## SPBC1703.13c, Probable mitochondrial phosphate carrier protein, Schizosaccharomyces pombe [Q9P7V8]

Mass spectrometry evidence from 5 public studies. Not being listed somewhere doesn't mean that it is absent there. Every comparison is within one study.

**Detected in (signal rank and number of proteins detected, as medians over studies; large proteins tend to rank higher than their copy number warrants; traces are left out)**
• cultured cells | no. 410 of 2400 (3 studies, 230 to 440)

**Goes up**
• phosphate-free medium for 8 h vs before starvation, in Schizosaccharomyces pombe whole-cell lysates: 1.5x
• phosphate-free medium for 12 h vs before starvation, in Schizosaccharomyces pombe whole-cell lysates: 1.9x
• phosphate-free medium for 24 h vs before starvation, in Schizosaccharomyces pombe whole-cell lysates: 2.5x
• phosphate starvation for 12 h vs phosphate-replete medium, in culture medium of Schizosaccharomyces pombe cells grown in defined synthetic medium for 12 h: 2.3x (n=3)